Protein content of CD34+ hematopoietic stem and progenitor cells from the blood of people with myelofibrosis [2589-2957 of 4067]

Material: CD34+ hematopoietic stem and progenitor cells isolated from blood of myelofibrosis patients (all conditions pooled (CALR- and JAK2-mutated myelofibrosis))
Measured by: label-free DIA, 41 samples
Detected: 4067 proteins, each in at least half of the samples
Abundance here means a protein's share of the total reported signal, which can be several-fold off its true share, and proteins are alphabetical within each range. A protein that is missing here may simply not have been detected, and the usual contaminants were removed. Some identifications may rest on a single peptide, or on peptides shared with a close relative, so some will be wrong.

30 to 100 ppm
Gene	Name
AAGAB	Alpha- and gamma-adaptin-binding protein p34
ABLIM1	Actin-binding LIM protein 1
ACAD8	Isobutyryl-CoA dehydrogenase, mitochondrial
ACP2	Lysosomal acid phosphatase
ACYP2	Acylphosphatase-2
ADK	Adenosine kinase
AGAP2	Arf-GAP with GTPase, ANK repeat and PH domain-containing protein 2
AKAP8	A-kinase anchor protein 8
AKAP8L	A-kinase anchor protein 8-like
ALG8	Dolichyl pyrophosphate Glc1Man9GlcNAc2 alpha-1,3-glucosyltransferase
AP1S2	AP-1 complex subunit sigma-2
AP3S1	AP-3 complex subunit sigma-1
AP4S1	AP-4 complex subunit sigma-1
APIP	Methylthioribulose-1-phosphate dehydratase
APOL1	Apolipoprotein L1
ARAP1	Arf-GAP with Rho-GAP domain, ANK repeat and PH domain-containing protein 1
ARF5	ADP-ribosylation factor 5
ARFGAP2	ADP-ribosylation factor GTPase-activating protein 2
ARFGEF2	Brefeldin A-inhibited guanine nucleotide-exchange protein 2
ARFIP1	Arfaptin-1
ARHGAP6	Rho GTPase-activating protein 6
ARL2	ADP-ribosylation factor-like protein 2
ATAD1	Outer mitochondrial transmembrane helix translocase
AUP1	Lipid droplet-regulating VLDL assembly factor AUP1
B4GALT1	Beta-1,4-galactosyltransferase 1
BAD	Bcl2-associated agonist of cell death
BAZ1B	Tyrosine-protein kinase BAZ1B
BCAT1	Branched-chain-amino-acid aminotransferase, cytosolic
BPHL	Serine hydrolase BPHL
BPNT1	3'(2'),5'-bisphosphate nucleotidase 1
BPNT2	Golgi-resident adenosine 3',5'-bisphosphate 3'-phosphatase
BRIX1	Ribosome biogenesis protein BRX1 homolog
C11orf54	Ester hydrolase C11orf54
C2orf88	Small membrane A-kinase anchor protein
C4B	Complement C4-B
C6orf120	UPF0669 protein C6orf120
CASS4	Cas scaffolding protein family member 4
CCDC43	Coiled-coil domain-containing protein 43
CD302	CD302 antigen
CD46	Membrane cofactor protein
CD9	CD9 antigen
CDK1	Cyclin-dependent kinase 1
CEBPE	CCAAT/enhancer-binding protein epsilon
CENPC	Centromere protein C
CENPV	Centromere protein V
CERT1	Ceramide transfer protein
CHCHD4	Mitochondrial intermembrane space import and assembly protein 40
CHMP5	Charged multivesicular body protein 5
CLYBL	Citramalyl-CoA lyase, mitochondrial
CMAS	N-acylneuraminate cytidylyltransferase
COA4	Cytochrome c oxidase assembly factor 4 homolog, mitochondrial
COPS7B	COP9 signalosome complex subunit 7b
CPSF2	Cleavage and polyadenylation specificity factor subunit 2
CRAT	Carnitine O-acetyltransferase
CRK	Adapter molecule crk
CSNK2A1	Casein kinase II subunit alpha
CSNK2B	Casein kinase II subunit beta
CSTF2T	Cleavage stimulation factor subunit 2 tau variant
CTBP2	C-terminal-binding protein 2
CTDSPL2	CTD small phosphatase-like protein 2
CTSH	Pro-cathepsin H
CUL4A	Cullin-4A
CUL5	Cullin-5
DBT	Lipoamide acyltransferase component of branched-chain alpha-keto acid dehydrogenase complex, mitochondrial
DCAF7	DDB1- and CUL4-associated factor 7
DCTN4	Dynactin subunit 4
DDX50	ATP-dependent RNA helicase DDX50
DDX56	Probable ATP-dependent RNA helicase DDX56
DEPTOR	DEP domain-containing mTOR-interacting protein
DERA	Deoxyribose-phosphate aldolase
DGKA	Diacylglycerol kinase alpha
DHRS4	Dehydrogenase/reductase SDR family member 4
DIMT1	Dimethyladenosine transferase
DNAJC1	DnaJ homolog subfamily C member 1
DNAJC11	DnaJ homolog subfamily C member 11
DNAJC2	DnaJ homolog subfamily C member 2
DNAJC7	DnaJ homolog subfamily C member 7
DOK3	Docking protein 3
DYNLRB1	Dynein light chain roadblock-type 1
EEF1E1	Eukaryotic translation elongation factor 1 epsilon-1
EEFSEC	Selenocysteine-specific elongation factor
EHD4	EH domain-containing protein 4
EIF2B2	Translation initiation factor eIF2B subunit beta
EIF2B3	Translation initiation factor eIF2B subunit gamma
EIF2B4	Translation initiation factor eIF2B subunit delta
ELMO2	Engulfment and cell motility protein 2
ELP5	Elongator complex protein 5
EXOC1	Exocyst complex component 1
EXOC3	Exocyst complex component 3
EXOC5	Exocyst complex component 5
EXOC7	Exocyst complex component 7
EXOG	Nuclease EXOG, mitochondrial
EXOSC1	Exosome complex component CSL4
EXOSC5	Exosome complex component RRP46
FADD	FAS-associated death domain protein
FAM107B	Protein FAM107B
FAM114A2	Protein FAM114A2
FAM169A	Soluble lamin-associated protein of 75 kDa
FHIT	Bis(5'-adenosyl)-triphosphatase
FHOD1	FH1/FH2 domain-containing protein 1
FKBP11	Peptidyl-prolyl cis-trans isomerase FKBP11
FKBP15	FK506-binding protein 15
FNTA	Protein farnesyltransferase/geranylgeranyltransferase type-1 subunit alpha
FUT8	Alpha-(1,6)-fucosyltransferase
FYTTD1	UAP56-interacting factor
GABARAPL2	Gamma-aminobutyric acid receptor-associated protein-like 2
GALE	UDP-glucose 4-epimerase
GALNT2	Polypeptide N-acetylgalactosaminyltransferase 2
GALNT7	N-acetylgalactosaminyltransferase 7
GAPVD1	GTPase-activating protein and VPS9 domain-containing protein 1
GATAD2B	Transcriptional repressor p66-beta
GATD1	Glutamine amidotransferase-like class 1 domain-containing protein 1
GBA	
GBP4	Guanylate-binding protein 4
GCSH	Glycine cleavage system H protein, mitochondrial
GET4	Golgi to ER traffic protein 4 homolog
GFM2	Ribosome-releasing factor 2, mitochondrial
GID8	Glucose-induced degradation protein 8 homolog
GMPPB	Mannose-1-phosphate guanylyltransferase catalytic subunit beta
GMPR	GMP reductase 1
GNPNAT1	Glucosamine 6-phosphate N-acetyltransferase
GP9	Platelet glycoprotein IX
GSTM2	Glutathione S-transferase Mu 2
GTF2B	Transcription initiation factor IIB
GTF2F2	General transcription factor IIF subunit 2
GTPBP2	GTP-binding protein 2
GUCY1A1	Guanylate cyclase soluble subunit alpha-1
GUK1	Guanylate kinase
GYS1	Glycogen [starch] synthase, muscle
H1-3	Histone H1.3
HDAC2	Histone deacetylase 2
HEATR1	HEAT repeat-containing protein 1
HEATR5B	HEAT repeat-containing protein 5B
HGH1	Protein HGH1 homolog
HIP1	Huntingtin-interacting protein 1
HOOK3	Protein Hook homolog 3
HS1BP3	HCLS1-binding protein 3
HSPA13	Heat shock 70 kDa protein 13
HVCN1	Voltage-gated hydrogen channel 1
IDH3B	Isocitrate dehydrogenase [NAD] subunit beta, mitochondrial
IGHG2	Immunoglobulin heavy constant gamma 2
IKBKG	NF-kappa-B essential modulator
ILVBL	2-hydroxyacyl-CoA lyase 2
IMP3	U3 small nucleolar ribonucleoprotein protein IMP3
IMPA2	Inositol monophosphatase 2
INPP1	Inositol polyphosphate 1-phosphatase
IRF5	Interferon regulatory factor 5
ISOC2	Isochorismatase domain-containing protein 2
ITGAE	Integrin alpha-E
ITIH2	Inter-alpha-trypsin inhibitor heavy chain H2
ITIH4	Inter-alpha-trypsin inhibitor heavy chain H4
ITPR2	Inositol 1,4,5-trisphosphate-gated calcium channel ITPR2
ITPR3	Inositol 1,4,5-trisphosphate-gated calcium channel ITPR3
KAT7	Histone acetyltransferase KAT7
KPNA4	Importin subunit alpha-3
KRI1	Protein KRI1 homolog
KRTCAP2	Dolichyl-diphosphooligosaccharide--protein glycosyltransferase subunit KCP2
LAIR1	Leukocyte-associated immunoglobulin-like receptor 1
LANCL2	LanC-like protein 2
LBP	Lipopolysaccharide-binding protein
LDLRAP1	Low density lipoprotein receptor adapter protein 1
LLPH	Protein LLP homolog
LSM7	U6 snRNA-associated Sm-like protein LSm7
LSS	Lanosterol synthase
LY6G6F	Lymphocyte antigen 6 complex locus protein G6f
LYRM4	LYR motif-containing protein 4
MAP2K1	Dual specificity mitogen-activated protein kinase kinase 1
MAP2K2	Dual specificity mitogen-activated protein kinase kinase 2
MAP3K7	Mitogen-activated protein kinase kinase kinase 7
MAX	Protein max
MCAT	Malonyl-CoA-acyl carrier protein transacylase, mitochondrial
MDC1	Mediator of DNA damage checkpoint protein 1
MED15	Mediator of RNA polymerase II transcription subunit 15
MED18	Mediator of RNA polymerase II transcription subunit 18
MED24	Mediator of RNA polymerase II transcription subunit 24
MFN2	Mitofusin-2
MIER1	Mesoderm induction early response protein 1
MMAB	Corrinoid adenosyltransferase MMAB
MPHOSPH8	M-phase phosphoprotein 8
MRGBP	MRG/MORF4L-binding protein
MRPL16	Large ribosomal subunit protein uL16m
MRPL22	Large ribosomal subunit protein uL22m
MRPL24	Large ribosomal subunit protein uL24m
MRPL44	Large ribosomal subunit protein mL44
MRPL47	Large ribosomal subunit protein uL29m
MRPS10	Small ribosomal subunit protein uS10m
MRPS31	Small ribosomal subunit protein mS31
MRPS9	Small ribosomal subunit protein uS9m
MTHFD1L	Monofunctional C1-tetrahydrofolate synthase, mitochondrial
MTIF2	Translation initiation factor IF-2, mitochondrial
MVB12A	Multivesicular body subunit 12A
MX2	Interferon-induced GTP-binding protein Mx2
NCBP3	Nuclear cap-binding protein subunit 3
NCOA7	Nuclear receptor coactivator 7
NDUFA3	NADH dehydrogenase [ubiquinone] 1 alpha subcomplex subunit 3
NDUFA6	NADH dehydrogenase [ubiquinone] 1 alpha subcomplex subunit 6
NDUFB7	NADH dehydrogenase [ubiquinone] 1 beta subcomplex subunit 7
NGDN	Neuroguidin
NHEJ1	Non-homologous end-joining factor 1
NIPBL	Nipped-B-like protein
NOC3L	Nucleolar complex protein 3 homolog
NOSIP	Nitric oxide synthase-interacting protein
NPEPL1	Probable aminopeptidase NPEPL1
NRBP1	Nuclear receptor-binding protein
NSL1	Kinetochore-associated protein NSL1 homolog
NUBPL	Iron-sulfur cluster transfer protein NUBPL
NUDCD1	NudC domain-containing protein 1
NUDT16L1	Tudor-interacting repair regulator protein
NUP153	Nuclear pore complex protein Nup153
OAS2	2'-5'-oligoadenylate synthase 2
OPTN	Optineurin
ORM1	Alpha-1-acid glycoprotein 1
ORMDL3	ORM1-like protein 3
OS9	Protein OS-9
OTULIN	Ubiquitin thioesterase otulin
OXR1	Oxidation resistance protein 1
PACS1	Phosphofurin acidic cluster sorting protein 1
PADI2	Protein-arginine deiminase type-2
PARP9	Protein mono-ADP-ribosyltransferase PARP9
PBRM1	Protein polybromo-1
PDCL3	Phosducin-like protein 3
PDXDC1	Pyridoxal-dependent decarboxylase domain-containing protein 1
PGM5	Phosphoglucomutase-like protein 5
PHF23	PHD finger protein 23
PHF3	PHD finger protein 3
PIGK	GPI-anchor transamidase
PIH1D1	PIH1 domain-containing protein 1
PIK3R1	Phosphatidylinositol 3-kinase regulatory subunit alpha
PLOD3	Multifunctional procollagen lysine hydroxylase and glycosyltransferase LH3
POGLUT3	Protein O-glucosyltransferase 3
POLE3	DNA polymerase epsilon subunit 3
POLR1A	DNA-directed RNA polymerase I subunit RPA1
POU2F1	POU domain, class 2, transcription factor 1
PPIL4	Peptidyl-prolyl cis-trans isomerase-like 4
PPP2R5D	Serine/threonine-protein phosphatase 2A 56 kDa regulatory subunit delta isoform
PPP4R2	Serine/threonine-protein phosphatase 4 regulatory subunit 2
PPP4R3A	Serine/threonine-protein phosphatase 4 regulatory subunit 3A
PPP6R3	Serine/threonine-protein phosphatase 6 regulatory subunit 3
PRKG1	cGMP-dependent protein kinase 1
PROS1	Vitamin K-dependent protein S
PRRC1	Protein PRRC1
PSME3	Proteasome activator complex subunit 3
PTCD3	Small ribosomal subunit protein mS39
PTX3	Pentraxin-related protein PTX3
PURA	Transcriptional activator protein Pur-alpha
QRICH1	Transcriptional regulator QRICH1
QTRT1	Queuine tRNA-ribosyltransferase catalytic subunit 1
RAB11FIP3	Rab11 family-interacting protein 3
RAB13	Ras-related protein Rab-13
RAB27B	Ras-related protein Rab-27B
RAB31	Ras-related protein Rab-31
RAB3D	Ras-related protein Rab-3D
RAB4A	Ras-related protein Rab-4A
RAC2	Ras-related C3 botulinum toxin substrate 2
RAP1A	Ras-related protein Rap-1A
RASA1	Ras GTPase-activating protein 1
RBM22	Pre-mRNA-splicing factor RBM22
RBM28	RNA-binding protein 28
RBM34	RNA-binding protein 34
RBM4	RNA-binding protein 4
RBM5	RNA-binding protein 5
RBM6	RNA-binding protein 6
RDH13	Retinol dehydrogenase 13
RETREG2	Reticulophagy regulator 2
RFTN1	Raftlin
RGS14	Regulator of G-protein signaling 14
RHOT2	Mitochondrial Rho GTPase 2
RIOX1	Ribosomal oxygenase 1
RIPK1	Receptor-interacting serine/threonine-protein kinase 1
RNASEH2B	Ribonuclease H2 subunit B
RPIA	Ribose-5-phosphate isomerase
RPL13A	Large ribosomal subunit protein uL13
RPL34	Large ribosomal subunit protein eL34
RRP12	RRP12-like protein
RRS1	Ribosome biogenesis regulatory protein homolog
RUSF1	RUS family member 1
SAMM50	Sorting and assembly machinery component 50 homolog
SAP30	Histone deacetylase complex subunit SAP30
SARM1	NAD(+) hydrolase SARM1
SART1	U4/U6.U5 tri-snRNP-associated protein 1
SCFD2	Sec1 family domain-containing protein 2
SCRN2	Secernin-2
SDCBP	Syntenin-1
SDSL	Serine dehydratase-like
SEPTIN5	Septin-5
SERPINF2	Alpha-2-antiplasmin
SFT2D2	Vesicle transport protein SFT2B
SFXN2	Sideroflexin-2
SGSH	N-sulphoglucosamine sulphohydrolase
SIRT5	NAD-dependent protein deacylase sirtuin-5, mitochondrial
SLC25A10	Mitochondrial dicarboxylate carrier
SLC27A4	Long-chain fatty acid transport protein 4
SLC2A5	Solute carrier family 2, facilitated glucose transporter member 5
SLC44A2	Choline transporter-like protein 2
SNF8	Vacuolar-sorting protein SNF8
SORL1	Sortilin-related receptor
SORT1	Sortilin
SPAG9	C-Jun-amino-terminal kinase-interacting protein 4
SPART	Spartin
SPOUT1	28S rRNA (uridine-N(3))-methyltransferase
SRP54	Signal recognition particle subunit SRP54
SRPRA	Signal recognition particle receptor subunit alpha
STAG2	Cohesin subunit SA-2
STAMBP	STAM-binding protein
STAT5B	Signal transducer and activator of transcription 5B
STK24	Serine/threonine-protein kinase 24
STRN3	Striatin-3
SUMF1	Formylglycine-generating enzyme
SUPT6H	Transcription elongation factor SPT6
SURF4	Surfeit locus protein 4
SYMPK	Symplekin
SYNJ2BP	Synaptojanin-2-binding protein
TATDN3	Deoxyribonuclease TATDN3
TBC1D13	TBC1 domain family member 13
TBCC	Tubulin-specific chaperone C
TBCD	Tubulin-specific chaperone D
TCN1	Transcobalamin-1
TDP1	Tyrosyl-DNA phosphodiesterase 1
TGFB1I1	Transforming growth factor beta-1-induced transcript 1 protein
THNSL1	Threonine synthase-like 1
THOC5	THO complex subunit 5
TMCC2	Transmembrane and coiled-coil domains protein 2
TMED3	Transmembrane emp24 domain-containing protein 3
TMEM128	Transmembrane protein 128
TMEM165	Putative divalent cation/proton antiporter TMEM165
TMEM38B	Trimeric intracellular cation channel type B
TMEM65	Transmembrane protein 65
TMSB4X	Thymosin beta-4
TMX4	Thioredoxin-related transmembrane protein 4
TNFAIP8	Tumor necrosis factor alpha-induced protein 8
TNPO3	Transportin-3
TOM1	Target of Myb1 membrane trafficking protein
TOP2A	DNA topoisomerase 2-alpha
TOR1A	Torsin-1A
TOR2A	
TRADD	Tumor necrosis factor receptor type 1-associated DEATH domain protein
TRAPPC3	Trafficking protein particle complex subunit 3
TREML1	Trem-like transcript 1 protein
TRIM33	E3 ubiquitin-protein ligase TRIM33
TRIR	Telomerase RNA component interacting RNase
TRMT1L	tRNA (guanine(27)-N(2))-dimethyltransferase
TSPAN14	Tetraspanin-14
TUBGCP2	Gamma-tubulin complex component 2
TUBGCP3	Gamma-tubulin complex component 3
U2SURP	U2 snRNP-associated SURP motif-containing protein
UAP1L1	UDP-N-acetylhexosamine pyrophosphorylase-like protein 1
UBE4A	Ubiquitin conjugation factor E4 A
UBXN4	UBX domain-containing protein 4
UBXN6	UBX domain-containing protein 6
UCHL1	Ubiquitin carboxyl-terminal hydrolase isozyme L1
UROS	
USP24	Ubiquitin carboxyl-terminal hydrolase 24
USP48	Ubiquitin carboxyl-terminal hydrolase 48
USP9X	Ubiquitin carboxyl-terminal hydrolase 9X
UTP14A	U3 small nucleolar RNA-associated protein 14 homolog A
VAMP3	Vesicle-associated membrane protein 3
VAV3	Guanine nucleotide exchange factor VAV3
VPS33B	Vacuolar protein sorting-associated protein 33B
VPS4B	Vacuolar protein sorting-associated protein 4B
VSIR	V-type immunoglobulin domain-containing suppressor of T-cell activation
WASHC3	WASH complex subunit 3
WASHC5	WASH complex subunit 5
WDR75	WD repeat-containing protein 75
WDR82	WD repeat-containing protein 82
YTHDF3	YTH domain-containing family protein 3
YY1	Transcriptional repressor protein YY1
ZC3H15	Zinc finger CCCH domain-containing protein 15
ZCCHC8	Zinc finger CCHC domain-containing protein 8
ZFAND2B	AN1-type zinc finger protein 2B